## Molybdenum cofactor biosynthesis protein B (moaB) in Escherichia coli

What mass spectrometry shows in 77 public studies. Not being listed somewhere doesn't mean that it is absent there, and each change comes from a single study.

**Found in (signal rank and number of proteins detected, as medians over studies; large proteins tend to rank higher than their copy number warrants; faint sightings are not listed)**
  cultured cells (Escherichia coli with Escherichia phage hildybeyeler)  #380 of 2400 (1 study)
  biofilm  #460 of 2100 (2 studies, 400 to 510)
  cultured cells (Escherichia coli with Eggerthella lenta)  #380 of 1300 (1 study)
  cultured cells  #450 of 1600 (66 studies, middle half 350 to 690)
  cultured cells (Escherichia coli with Escherichia virus T7)  #670 of 2700 (1 study)
  adhered cells  #430 of 1000 (1 study)
  cultured cells (Escherichia coli with Piromyces finnis)  #930 of 1600 (1 study)

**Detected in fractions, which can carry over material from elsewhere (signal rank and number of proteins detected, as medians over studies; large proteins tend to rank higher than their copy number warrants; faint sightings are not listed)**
  cultured cells, soluble fraction  #140 of 2100 (1 study)
  cultured cells, soluble high molecular weight fraction  #310 of 1800 (1 study)
  cultured cells, membrane vesicles, gradient fraction 2  #220 of 760 (1 study)
  cultured cells, insoluble fraction  #400 of 2000 (2 studies, 350 to 450)
  cultured cells, membranes  #330 of 1300 (1 study)

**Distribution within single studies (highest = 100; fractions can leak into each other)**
  fractions of cultured cells: membrane vesicles, gradient fraction 2 100, membrane vesicles, gradient fraction 3 43, membrane vesicles, gradient fraction 11 31, membrane vesicles, gradient fraction 10 26, down to membrane vesicles, gradient fraction 6 18

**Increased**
  Escherichia coli K-12 cells | editing-deficient IleRS vs wild-type IleRS, both with clpB deletion and valine added | 1.6-fold (n=4)
  Escherichia coli K-12 cells | editing-deficient IleRS vs wild-type IleRS, both with clpB deletion and norvaline added | 1.5-fold (n=4)
  Escherichia coli K-12 cells | valine added vs no addition, editing-deficient IleRS with clpB deletion | 1.5-fold (n=4)
  Escherichia coli K-12 cells | norvaline added vs no addition, editing-deficient IleRS with clpB deletion | 1.8-fold (n=4)
  Escherichia coli K-12 cells | norvaline added vs no addition, editing-deficient IleRS | 1.8-fold (n=4)
  Escherichia coli W3110 Δrha cells carrying a rhamnose-inducible expression vector, grown in LB | periplasmic hGH production (DsbA signal peptide) vs empty vector | 1.6-fold (n=3)
  Escherichia coli W3110 Δrha cells carrying a rhamnose-inducible expression vector, grown in LB | periplasmic hGH production (PhoA signal peptide) vs empty vector | 2.2-fold (n=3)
  Escherichia coli K12 cells recovered from titanium discs after 24 h | nanopillar surface NW-850-5 vs smooth titanium control surface | 1.5-fold (n=3)
  uropathogenic Escherichia coli CFT073 cells grown in MOPS glucose minimal medium | fur deletion vs wild type, anaerobic growth | 2.1-fold (n=3)
  uropathogenic Escherichia coli CFT073 cells grown in MOPS glucose minimal medium | fur ryhB double deletion vs wild type, anaerobic growth | 1.7-fold (n=3)
  uropathogenic Escherichia coli CFT073 cells grown in MOPS glucose minimal medium | fur ryhB double deletion vs wild type, aerobic growth | 2-fold (n=3)
  Escherichia coli K-12 MG1655 cells grown in MOPS glucose minimal medium | fur deletion vs wild type, aerobic growth | 3.5-fold (n=3)
  Escherichia coli K-12 MG1655 cells grown in MOPS glucose minimal medium | fur ryhB double deletion vs wild type, aerobic growth | 2.5-fold (n=3)
  OOPS interphase (protein-RNA adducts) from UV-cross-linked Escherichia coli K-12 DH5α cells grown in M9LB medium | exponential phase vs lag phase | 1.6-fold (n=3)
  OOPS interphase (protein-RNA adducts) from UV-cross-linked Escherichia coli K-12 DH5α cells grown in M9LB medium | early stationary phase vs exponential phase | 1.4-fold (n=3)
  Escherichia coli clinical isolate FI10 cultures in LB medium | recA deletion vs wild type, both treated with ciprofloxacin | 1.5-fold (n=6)
  Escherichia coli BW25113 cells grown anaerobically in LB with nitrate | tusA deletion vs wild type | 2.3-fold (n=3)
  formatotrophic engineered Escherichia coli strains carrying a mevalonate pathway plasmid, grown on formate and glucose | K4M-derived strains (cnFDH) vs K4e parent (psFDH), during mevalonate production | 1.5-fold (n=4)
  engineered formatotrophic Escherichia coli K4 strains carrying the mevalonate pathway plasmid | evolved K4Me1 vs K4e parental strain, during mevalonate production | 1.5-fold (n=4)
  engineered formatotrophic Escherichia coli K4 strains carrying the mevalonate pathway plasmid | evolved K4Me2 vs K4e parental strain, during mevalonate production | 1.7-fold (n=4)
  Escherichia coli BW25113 cells grown in M9 minimal medium | argR deletion vs wild type, both in glucose | 1.7-fold (n=3)
  Escherichia coli BW25113 cells grown in M9 minimal medium | argR deletion vs wild type, both in glucose plus L-arginine | 2.3-fold (n=3)
  Escherichia coli BW25113 cells grown in M9 minimal medium | argR deletion vs wild type, both in glucose plus casamino acids | 1.6-fold (n=3)
  soluble fraction of E. coli delta metC cells grown in minimal medium to stationary phase | Resc4 expression vs natural metC expression | 3.8-fold (n=3)
  human SNU-C5 colorectal cancer cells | EPEC-0 infection (2 h) vs uninfected | 3.5-fold (n=2)
  human SNU-C5 colorectal cancer cells | EPEC-1 infection (2 h) vs uninfected | 12-fold (n=2)
  human SNU-C5 colorectal cancer cells | EPEC-2 infection (2 h) vs uninfected | 10-fold (n=2)
  human SNU-C5 colorectal cancer cells | EPEC-1 TirAA infection (2 h) vs uninfected | 14-fold (n=2)

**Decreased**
  Escherichia coli K-12 cells growing in LB | 90 min outgrowth vs stationary phase (0 min) | 5.5-fold (n=2)
  Escherichia coli K-12 MG1655 cells grown in Gutnick minimal medium and nitrogen-starved for 24 h | hfq deletion vs wild type | 1.5-fold (n=3)
  Escherichia coli BW25113 cells grown anaerobically in LB with nitrate | 2,2'-dipyridyl (iron chelation) vs no chelator, in tusA deletion | 1.7-fold (n=3)
  Escherichia coli BW25113 cells grown in M9 minimal medium | glucose plus casamino acids vs glucose only, wild type | 2.4-fold (n=3)
  Escherichia coli BW25113 cells grown in M9 minimal medium | glucose plus casamino acids vs glucose only, argR deletion | 2.6-fold (n=3)
  Escherichia coli cells grown in M9 minimal medium | glucose plus casamino acids vs glucose only, strain LY177 | 1.8-fold (n=3)

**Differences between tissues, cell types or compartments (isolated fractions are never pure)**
  Escherichia coli K-12 MG1655 cells grown in LB to early stationary phase | Tris/SDS-soluble fraction vs Tris-soluble fraction | 2.4-fold lower (n=3)
  Escherichia coli cultured cells | outer membrane vesicles vs parent whole bacteria | 2.1-fold lower (n=3)